== PE P-15:0_18:2 ==

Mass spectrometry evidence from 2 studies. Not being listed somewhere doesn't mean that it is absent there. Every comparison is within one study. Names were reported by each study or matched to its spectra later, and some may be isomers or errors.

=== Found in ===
• ear skin (Mus musculus); 2 studies

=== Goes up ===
• ear skin of 8-10 week old male C57BL/6J mice; Fads2 knockout vs wild type: 2-fold (n=3)

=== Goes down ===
• ear skin of mice at 10 weeks of age; Spade vs wild type at 10 weeks: 1.9-fold (n=3)